Title: Metabolites identified in mouse blood plasma after 10 weeks of normal air, intermittent hypoxia or intermittent hypercapnia

Mice were housed for ten weeks in normal air, under intermittent hypoxia (repeated brief drops in oxygen, a common model of obstructive sleep apnea), or under intermittent hypercapnia (repeated rises in carbon dioxide). Blood plasma was analysed by untargeted liquid chromatography–tandem mass spectrometry. Compounds were named by matching fragment spectra to reference libraries, and all conditions are considered together here.

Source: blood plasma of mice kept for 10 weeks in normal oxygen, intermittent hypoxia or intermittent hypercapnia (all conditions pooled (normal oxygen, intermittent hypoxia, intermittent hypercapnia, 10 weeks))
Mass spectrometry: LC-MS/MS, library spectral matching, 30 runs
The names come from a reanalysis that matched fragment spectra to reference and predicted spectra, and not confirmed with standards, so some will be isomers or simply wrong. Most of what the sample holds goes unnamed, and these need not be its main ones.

N-Acetyltryptophan: identified in 30 of 30 runs; Phenylacetylglycine: identified in 28 of 30 runs; Glutamine: identified in 24 of 30 runs; Tyrosine: identified in 23 of 30 runs; Arginine: identified in 19 of 30 runs; Benzoylcarnitine: identified in 18 of 30 runs; Cholic acid: identified in 15 of 30 runs; Pantothenic acid: identified in 12 of 30 runs; Methionine: identified in 9 of 30 runs; Choline: identified in 8 of 30 runs; Glu-Tyr: identified in 4 of 30 runs; Histidine: identified in 4 of 30 runs; 12-Ketolithocholic acid: identified in 3 of 30 runs; Equol: identified in 3 of 30 runs.

Several entries come from the gut microbiota or the diet rather than from mouse metabolism alone: phenylacetylglycine is a glycine conjugate of a bacterial breakdown product of phenylalanine, and equol is made by gut bacteria from soy isoflavones in standard chow. Cholic acid and 12-ketolithocholic acid are bile acids, the latter formed by bacterial modification. Because names rest on library matching, the list is short and many major plasma metabolites are missing from it.